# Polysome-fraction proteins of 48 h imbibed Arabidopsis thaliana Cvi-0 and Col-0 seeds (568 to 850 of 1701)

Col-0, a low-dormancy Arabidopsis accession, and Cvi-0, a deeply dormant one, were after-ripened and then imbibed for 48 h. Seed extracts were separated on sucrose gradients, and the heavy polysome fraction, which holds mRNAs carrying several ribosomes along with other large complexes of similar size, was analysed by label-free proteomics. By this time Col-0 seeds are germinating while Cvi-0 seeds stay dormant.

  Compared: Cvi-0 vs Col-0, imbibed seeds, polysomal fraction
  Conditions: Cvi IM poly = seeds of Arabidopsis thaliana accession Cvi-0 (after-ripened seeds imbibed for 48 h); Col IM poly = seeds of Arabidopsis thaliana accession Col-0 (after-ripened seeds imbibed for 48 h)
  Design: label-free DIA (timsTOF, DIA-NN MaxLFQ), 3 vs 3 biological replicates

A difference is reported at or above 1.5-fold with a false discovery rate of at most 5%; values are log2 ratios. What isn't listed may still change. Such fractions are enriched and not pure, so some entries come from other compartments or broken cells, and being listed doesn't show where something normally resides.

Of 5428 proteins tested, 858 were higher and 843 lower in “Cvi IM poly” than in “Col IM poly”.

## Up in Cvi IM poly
gene,name,log2_ratio,consistent_replicates
At4g11040,Probable protein phosphatase 2C 54,+1.9,3/3
TPR5,At1g56440,+1.9,3/3
At1g07040,"2-oxoadipate dioxygenase/decarboxylase, chloroplastic",+1.9,3/3
MAB16.4,Transmembrane protein,+1.9,3/3
PARP1,Poly [ADP-ribose] polymerase 1,+1.9,3/3
STR16,"Thiosulfate sulfurtransferase 16, chloroplastic",+1.9,2/2
AER,NADPH-dependent oxidoreductase 2-alkenal reductase,+1.9,3/3
UGT87A2,UDP-glycosyltransferase 87A2,+1.9,3/3
NAC60,NAC domain-containing protein 60,+1.9,3/3
AHA4,"ATPase 4, plasma membrane-type",+1.9,3/3
IPK1,Inositol-pentakisphosphate 2-kinase,+1.9,3/3
PER13,Peroxidase 13,+1.9,3/3
CRC,12S seed storage protein CRC,+1.9,3/3
BOB1,Protein BOBBER 1,+1.9,3/3
LEA,Probable dehydrin LEA,+1.9,3/3
CLH2,Chlorophyllase-2,+1.9,3/3
At5g01670,NAD(P)-linked oxidoreductase superfamily protein,+1.9,3/3
MNJ8.130,ZPR1 zinc-finger domain protein,+1.9,3/3
F24G24.80,AT4g10280/F24G24_80,+1.9,3/3
CYP89A9,Cytochrome P450 89A9,+1.9,3/3
At3g53970,Probable proteasome inhibitor,+1.9,3/3
ABCC5,ABC transporter C family member 5,+1.9,3/3
JAL36,Jacalin-related lectin 36,+1.9,3/3
TPP2,Tripeptidyl-peptidase 2,+1.9,3/3
ALDH5F1,"Succinate-semialdehyde dehydrogenase, mitochondrial",+1.9,3/3
PAP85,Vicilin-like seed storage protein At3g22640,+1.9,3/3
VAMP714,Vesicle-associated membrane protein 714,+1.9,3/3
ACCT1,Acetyl-CoA acetyltransferase 1,+1.9,3/3
HSP70-8,Heat shock 70 kDa protein 8,+1.9,3/3
BRN1,RNA-binding protein BRN1,+1.9,3/3
NUDT3,Nudix hydrolase 3,+1.9,3/3
TOM3,Tobamovirus multiplication protein 3,+1.8,3/3
MTV1,Protein MODIFIED TRANSPORT TO THE VACUOLE 1,+1.8,3/3
RPL27A,Large ribosomal subunit protein eL27z,+1.8,2/2
MES8,Methylesterase 8,+1.8,3/3
At1g77060,"Carboxyvinyl-carboxyphosphonate phosphorylmutase, chloroplastic",+1.8,3/3
AOX2,"Ubiquinol oxidase 2, mitochondrial",+1.8,3/3
MRF1,MA3 DOMAIN-CONTAINING TRANSLATION REGULATORY FACTOR 1,+1.8,3/3
At4g16765,2-oxoglutarate (2OG) and Fe(II)-dependent oxygenase superfamily protein,+1.8,2/2
F17A17.6,thiohydroximate-O-sulfate sulfate/sulfur-lyase (nitrile-forming),+1.8,3/3
NHX6,Sodium/hydrogen exchanger 6,+1.8,3/3
At1g73020,Anoctamin-like protein At1g73020,+1.8,3/3
At3g52570,AT3g52570/F22O6_50,+1.8,3/3
PILS2,Protein PIN-LIKES 2,+1.8,3/3
PAT1H2,Protein PAT1 homolog 2,+1.8,2/2
FIP1,GEM-like protein 1,+1.8,3/3
PDE331,Expressed protein,+1.8,3/3
PUX5,Plant UBX domain-containing protein 5,+1.8,3/3
GAPA2,"Glyceraldehyde-3-phosphate dehydrogenase GAPA2, chloroplastic",+1.8,3/3
CHI3,Probable chalcone--flavanone isomerase 3,+1.8,2/2
At1g60690,Probable aldo-keto reductase 3,+1.8,3/3
At1g11480,At1g11480/T23J18_15,+1.8,2/2
At3g15360,"Thioredoxin M4, chloroplastic",+1.8,3/3
PYD3,Beta-ureidopropionase,+1.8,3/3
At2g28490,Vicilin-like seed storage protein At2g28490,+1.8,3/3
SBT2.1,Subtilisin-like protease SBT2.1,+1.8,3/3
TOL1,TOM1-like protein 1,+1.8,3/3
At3g01560,"Proline-rich receptor-like kinase, putative (DUF1421)",+1.8,3/3
At5g24970,Protein kinase superfamily protein,+1.8,3/3
T5P19_110,GroES-like zinc-binding alcohol dehydrogenase family protein,+1.8,3/3
At3g02770,Putative 4-hydroxy-4-methyl-2-oxoglutarate aldolase 1,+1.8,3/3
F16G20.170:F16G20.180,PLAC8 family protein,+1.8,3/3
PER1,1-Cys peroxiredoxin PER1,+1.8,3/3
At4g11860,FAM63A-like protein (DUF544),+1.8,3/3
TL29,"Thylakoid lumenal 29 kDa protein, chloroplastic",+1.8,3/3
CYP702A6,"Cytochrome P450, family 702, subfamily A, polypeptide 6",+1.8,3/3
At1g21670,DPP6 amino-terminal domain protein,+1.8,3/3
ERD7,"Protein EARLY-RESPONSIVE TO DEHYDRATION 7, chloroplastic",+1.8,3/3
WRKY1,WRKY transcription factor 1,+1.8,3/3
DSK2A,Ubiquitin domain-containing protein DSK2a,+1.8,3/3
PIP,Proline iminopeptidase,+1.8,3/3
GLXI-LIKE,At2g32090/F22D22.16,+1.8,2/2
NFYB1,Nuclear transcription factor Y subunit B-1,+1.8,3/3
At1g19130,RmlC-like jelly roll fold protein,+1.8,3/3
At3g19990,E3 ubiquitin-protein ligase,+1.8,3/3
ABCC14,ABC transporter C family member 14,+1.8,3/3
OSCA2.5,Hyperosmolality-gated Ca2+ permeable channel 2.5,+1.8,3/3
CBSCBS2,SNF1-related protein kinase regulatory subunit gamma-1-like,+1.8,3/3
BAG4,BAG family molecular chaperone regulator 4,+1.8,3/3
MNF13.19,Transmembrane protein,+1.8,3/3
At4g20830,Berberine bridge enzyme-like 19,+1.7,3/3
F3H,"Naringenin,2-oxoglutarate 3-dioxygenase",+1.7,3/3
At5g25070,Neurofilament light protein,+1.7,3/3
At3g07640,At3g07640,+1.7,3/3
PPC2,Phosphoenolpyruvate carboxylase 2,+1.7,3/3
RAD52-2,"DNA repair RAD52-like protein 2, chloroplastic",+1.7,3/3
At4g28706,PfkB-like carbohydrate kinase family protein,+1.7,3/3
PATL3,Patellin-3,+1.7,3/3
SCAMP5,Secretory carrier-associated membrane protein 5,+1.7,3/3
RFS4,Probable galactinol--sucrose galactosyltransferase 4,+1.7,3/3
ELF9,At5g16260,+1.7,3/3
ENO1,"Enolase 1, chloroplastic",+1.7,3/3
SYT4,Synaptotagmin-4,+1.7,3/3
TAAC,"Thylakoid ADP,ATP carrier protein, chloroplastic",+1.7,3/3
FLA1,Fasciclin-like arabinogalactan protein 1,+1.7,3/3
FLS1,Flavonol synthase/flavanone 3-hydroxylase,+1.7,3/3
ELF5A-3,Eukaryotic translation initiation factor 5A-3,+1.7,3/3
DTX33,Protein DETOXIFICATION 33,+1.7,3/3
KPHMT1,"3-methyl-2-oxobutanoate hydroxymethyltransferase 1, mitochondrial",+1.7,2/2
At2g22230,3-hydroxyacyl-[acyl-carrier-protein] dehydratase,+1.7,3/3
GGAT2,Glutamate--glyoxylate aminotransferase 2,+1.7,3/3
AKR4C9,"NADPH-dependent aldo-keto reductase, chloroplastic",+1.7,3/3
LPD1,"Dihydrolipoyl dehydrogenase 1, chloroplastic",+1.7,3/3
FES1A,Fes1A,+1.7,3/3
DJ1A,Protein DJ-1 homolog A,+1.7,3/3
FAB2,"Stearoyl-[acyl-carrier-protein] 9-desaturase 7, chloroplastic",+1.7,3/3
BRN2,RNA-binding protein BRN2,+1.7,2/2
At4g04180,P-loop containing nucleoside triphosphate hydrolases superfamily protein,+1.7,3/3
At1g09150,Pseudouridine synthase and archaeosine transglycosylase (PUA) domain-containing protein,+1.7,2/2
COAD,Phosphopantetheine adenylyltransferase,+1.7,3/3
At2g34040,Apoptosis inhibitory protein 5 (API5),+1.7,3/3
ABA2,Xanthoxin dehydrogenase,+1.7,3/3
At2g43180,Phosphoenolpyruvate carboxylase family protein,+1.7,3/3
THA2,Probable low-specificity L-threonine aldolase 2,+1.7,3/3
At3g19920,BTB/POZ domain protein,+1.7,3/3
LAP3/LAP2,"Leucine aminopeptidase 3, chloroplastic",+1.7,3/3
PRCE3,Transmembrane protein,+1.7,3/3
CLS,Cardiolipin synthase (CMP-forming),+1.7,3/3
CRB,12S seed storage protein CRB,+1.7,3/3
ALDH2B4,"Aldehyde dehydrogenase family 2 member B4, mitochondrial",+1.7,3/3
GRF8,14-3-3-like protein G-BOX factor 14 kappa,+1.7,3/3
PLAT1,PLAT domain-containing protein 1,+1.7,3/3
CRD,12S seed storage protein CRD,+1.7,3/3
PME36,Probable pectinesterase/pectinesterase inhibitor 36,+1.7,3/3
OBAP1A,Oil body-associated protein 1A,+1.7,3/3
BAS1/At5g06290,"2-Cys peroxiredoxin BAS1, chloroplastic",+1.7,3/3
At3g16190,Probable inactive nicotinamidase At3g16190,+1.7,3/3
VPS35B,Vacuolar protein sorting-associated protein 35B,+1.7,3/3
At1g47710,Serpin-ZX,+1.6,3/3
At1g17620,At1g17620/F11A6_23,+1.6,3/3
NRPB9A,"DNA-directed RNA polymerases II, IV and V subunit 9A",+1.6,3/3
PBF1,Proteasome subunit beta type-1,+1.6,3/3
DNAJ,At2g20560/T13C7.15,+1.6,3/3
SSL10,Protein STRICTOSIDINE SYNTHASE-LIKE 10,+1.6,3/3
At4g38370,Phosphoglycerate mutase family protein,+1.6,3/3
CRA1,12S seed storage protein CRA1,+1.6,3/3
UBA2,Ubiquitin-activating enzyme E1 2,+1.6,3/3
BCE2,"Lipoamide acyltransferase component of branched-chain alpha-keto acid dehydrogenase complex, mitochondrial",+1.6,3/3
BAG5,"BAG family molecular chaperone regulator 5, mitochondrial",+1.6,2/2
At1g21440,At1g21440,+1.6,3/3
APXT,"L-ascorbate peroxidase T, chloroplastic",+1.6,3/3
UGT90A1,UDP-glycosyltransferase 90A1,+1.6,3/3

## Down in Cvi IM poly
gene,description,log2_ratio,consistent_replicates
At3g55410,"2-oxoglutarate dehydrogenase, mitochondrial",-2.0,3/3
F6I1.13,Small ribosomal subunit protein mS29,-2.0,2/2
GLO5/GLO1/GLO2,Glycolate oxidase 3,-2.0,3/3
rps15,Small ribosomal subunit protein uS15c,-2.0,3/3
GYRBC,"DNA gyrase subunit B, chloroplastic",-2.0,3/3
DRP2A,Dynamin-2A,-2.0,3/3
B'DELTA,Serine/threonine protein phosphatase 2A 55 kDa regulatory subunit B' delta isoform,-2.0,2/2
PER42,Peroxidase 42,-2.0,3/3
APY1,Apyrase 1,-2.0,3/3
RPS10B,Small ribosomal subunit protein eS10y,-2.0,3/3
MDN1,Midasin,-2.0,3/3
At5g16890,Exostosin family protein,-2.0,2/2
RBG6,Small ribosomal subunit protein mS86,-2.0,3/3
GSTF10,Glutathione S-transferase F10,-2.0,2/2
NRPA1,DNA-directed RNA polymerase I subunit 1,-2.0,3/3
RPL37AC,Large ribosomal subunit protein eL43y,-2.0,3/3
ICL,Isocitrate lyase,-2.0,3/3
RPL30C,Large ribosomal subunit protein eL30x,-2.0,3/3
RPL3B,Large ribosomal subunit protein uL3m,-2.0,3/3
MCM7,DNA replication licensing factor MCM7,-2.0,2/2
AXS2/AXS1,UDP-D-apiose/UDP-D-xylose synthase 2,-2.0,3/3
psbB,Photosystem II CP47 reaction center protein,-2.0,3/3
XXT2/XXT1,Xyloglucan 6-xylosyltransferase 2,-2.0,3/3
At3g18570,Oleosin family protein,-2.0,2/2
ENP1,Bystin,-2.0,3/3
At3g05810,IGR motif protein,-2.0,3/3
At1g79990,Coatomer subunit beta'-1,-2.0,3/3
AHA9,"ATPase 9, plasma membrane-type",-2.0,3/3
RPS19C/RPS19B/RPS19A,Small ribosomal subunit protein eS19x,-2.0,3/3
At1g30240,"Proline-, glutamic acid/leucine-rich protein",-2.0,3/3
CARB,"Carbamoyl phosphate synthase arginine-specific large chain, chloroplastic",-2.0,3/3
RNJ,Ribonuclease J,-2.0,3/3
MEE40,"Pentatricopeptide repeat-containing protein At3g53700, chloroplastic",-2.0,2/2
CLC2,Clathrin light chain 2,-2.0,3/3
RPS23B,Small ribosomal subunit protein uS12y,-2.0,3/3
At2g43590,Endochitinase At2g43590,-2.0,3/3
SKS3,SKU5 similar 3,-1.9,2/2
PCK1,Phosphoenolpyruvate carboxykinase (ATP) 1,-1.9,3/3
MZN1.9,AT5g58640/mzn1_90,-1.9,3/3
GAUT1,Polygalacturonate 4-alpha-galacturonosyltransferase,-1.9,3/3
UTR3,UDP-galactose/UDP-glucose transporter 3,-1.9,3/3
PSRP2,Small ribosomal subunit protein cS22,-1.9,3/3
LTP10,Non-specific lipid-transfer protein 10,-1.9,3/3
RPS12A,Small ribosomal subunit protein eS12z,-1.9,3/3
XI-2,Myosin-6,-1.9,3/3
At5g10770,Aspartyl protease family protein At5g10770,-1.9,2/2
IPP1,"Isopentenyl-diphosphate Delta-isomerase I, chloroplastic",-1.9,3/3
RPS3C/RPS3B/RPS3A,Small ribosomal subunit protein uS3x,-1.9,3/3
At5g04060,Probable methyltransferase PMT7,-1.9,2/2
At3g06530,Uncharacterized protein At3g06530,-1.9,3/3
RPS12C,Small ribosomal subunit protein eS12y,-1.9,3/3
HSP70-1,Heat shock 70 kDa protein 1,-1.9,3/3
At5g05210,AT5g05210/K2A11_8,-1.9,2/2
PGPP1,"Phosphatidylglycerophosphate phosphatase 1, chloroplastic/mitochondrial",-1.9,2/2
At5g20400,2-oxoglutarate (2OG) and Fe(II)-dependent oxygenase superfamily protein,-1.9,2/2
EMB86,"Alanine--tRNA ligase, chloroplastic/mitochondrial",-1.9,2/2
SMD3B,Small nuclear ribonucleoprotein SmD3b,-1.9,3/3
RPS7,Small ribosomal subunit protein uS7m,-1.9,3/3
SAP1,Eukaryotic aspartyl protease family protein,-1.9,3/3
ACT2/ACT8,Actin-2,-1.9,3/3
At4g31570,Nucleoporin,-1.9,3/3
RPL1,Large ribosomal subunit protein uL1c,-1.9,3/3
SVB,At1g56580/F25P12_18,-1.9,2/2
CLPC2,"Chaperone protein ClpC2, chloroplastic",-1.9,3/3
At2g34357,ARM repeat superfamily protein,-1.9,3/3
NOP5-1,Probable nucleolar protein 5-1,-1.9,3/3
IMB4,ARM repeat superfamily protein,-1.9,3/3
At1g71070,At1g71070/F23N20_6,-1.9,3/3
F22G10.8,At1g53640/F22G10.8,-1.9,3/3
SS4,"Probable starch synthase 4, chloroplastic/amyloplastic",-1.9,3/3
SDN3,Small RNA degrading nuclease 3,-1.9,3/3
WLIM1,LIM domain-containing protein WLIM1,-1.9,3/3
TOZ,Protein TORMOZ EMBRYO DEFECTIVE,-1.9,3/3
At1g74260,"Probable phosphoribosylformylglycinamidine synthase, chloroplastic/mitochondrial",-1.8,3/3
PIP2-1,Aquaporin PIP2-1,-1.8,2/2
At4g04940,Putative WD-repeat membrane protein,-1.8,3/3
RBCS-2B/RBCS-3B,"Ribulose bisphosphate carboxylase small subunit 2B, chloroplastic",-1.8,3/3
TRA1B,Phosphotransferases/inositol or phosphatidylinositol kinase,-1.8,2/2
MORF8,"Multiple organellar RNA editing factor 8, chloroplastic/mitochondrial",-1.8,3/3
THRRS,"Threonine--tRNA ligase, mitochondrial 1",-1.8,3/3
At1g60070,AP-1 complex subunit gamma-2,-1.8,3/3
CITRX,"Thioredoxin-like protein CITRX, chloroplastic",-1.8,3/3
At3g12180,Protein cornichon homolog 1,-1.8,3/3
MMI9.18,Plant invertase/pectin methylesterase inhibitor superfamily protein,-1.8,3/3
AK1,"Aspartokinase 1, chloroplastic",-1.8,3/3
P4H9,Probable prolyl 4-hydroxylase 9,-1.8,2/2
ARL8A,ADP-ribosylation factor-like protein 8a,-1.8,3/3
PXN,Peroxisomal nicotinamide adenine dinucleotide carrier,-1.8,3/3
SMD1B,Small nuclear ribonucleoprotein SmD1b,-1.8,3/3
At2g21390,Coatomer subunit alpha-2,-1.8,3/3
AAPT1,Choline/ethanolaminephosphotransferase 1,-1.8,3/3
RPL13AD,Large ribosomal subunit protein uL13w,-1.8,3/3
AXS1,UDP-D-apiose/UDP-D-xylose synthase 1,-1.8,3/3
RPS13B,Small ribosomal subunit protein uS15y,-1.8,3/3
At1g30130,AT1G30130 protein,-1.8,3/3
ARA1,L-arabinokinase,-1.8,3/3
ABCB4,ABC transporter B family member 4,-1.8,3/3
RPT1B/RPT1A,26S proteasome regulatory subunit 7 homolog B,-1.8,3/3
FSD3,"Superoxide dismutase [Fe] 3, chloroplastic",-1.8,2/2
RPL28A,Large ribosomal subunit protein eL28z,-1.8,3/3
GAUT4,Probable galacturonosyltransferase 4,-1.8,2/2
BSK3,Serine/threonine-protein kinase BSK3,-1.8,3/3
At4g37820,Transmembrane protein,-1.8,2/2
DIM1A,Ribosomal RNA small subunit methyltransferase,-1.8,3/3
AHA2/AHA1,"ATPase 2, plasma membrane-type",-1.8,3/3
LPAT2,1-acyl-sn-glycerol-3-phosphate acyltransferase 2,-1.8,3/3
MSSP1,Monosaccharide-sensing protein 1,-1.8,2/2
EMB1865,CRS1 / YhbY (CRM) domain-containing protein,-1.8,3/3
AVT6A,Amino acid transporter AVT6A,-1.8,3/3
NRPD2,DNA-directed RNA polymerases IV and V subunit 2,-1.8,2/2
FAD6,"Omega-6 fatty acid desaturase, chloroplastic",-1.8,3/3
PLT5,Polyol transporter 5,-1.8,3/3
SDH7A,"Succinate dehydrogenase subunit 7A, mitochondrial",-1.8,3/3
At5g36290,GDT1-like protein 3,-1.8,3/3
At3g05500,REF/SRPP-like protein At3g05500,-1.8,3/3
AGD3,ADP-ribosylation factor GTPase-activating protein AGD3,-1.7,2/2
CML13,Probable calcium-binding protein CML13,-1.7,3/3
VIP6,Protein CTR9 homolog,-1.7,3/3
GAUT10,Probable galacturonosyltransferase 10,-1.7,2/2
AT2S4,2S seed storage protein 4,-1.7,3/3
RPS11C,Small ribosomal subunit protein uS17x,-1.7,3/3
APF2,Aspartyl protease family protein 2,-1.7,3/3
RPS16-1,Small ribosomal subunit protein bS16cy,-1.7,3/3
SSL8,Protein STRICTOSIDINE SYNTHASE-LIKE 8,-1.7,3/3
ISS1,Aromatic aminotransferase ISS1,-1.7,3/3
At4g10140,Transmembrane protein,-1.7,3/3
RH51,DEAD-box ATP-dependent RNA helicase 51,-1.7,3/3
MSL3,"Mechanosensitive ion channel protein 3, chloroplastic",-1.7,2/2
T32M21_200,AT5g04600/T32M21_200,-1.7,3/3
At3g17900,AT3g17900/MEB5_12,-1.7,3/3
MXC9.18,Las1-like family protein,-1.7,2/2
At2g28600,P-loop containing nucleoside triphosphate hydrolases superfamily protein,-1.7,3/3
DL3025C,Zinc ion binding protein,-1.7,2/2
CID12,Polyadenylate-binding protein-interacting protein 12,-1.7,3/3
At5g23535,50S ribosomal protein L24,-1.7,3/3
CPP1,"Protein CHAPERONE-LIKE PROTEIN OF POR1, chloroplastic",-1.7,3/3
EMB2731,ER membrane protein complex subunit 8/9 homolog,-1.7,3/3
SCPL24,Serine carboxypeptidase 24,-1.7,3/3
RPS10C/RPS10A,Small ribosomal subunit protein eS10x,-1.7,3/3
NRS/ER,"Bifunctional dTDP-4-dehydrorhamnose 3,5-epimerase/dTDP-4-dehydrorhamnose reductase",-1.7,3/3
SH3P3,SH3 domain-containing protein 3,-1.7,3/3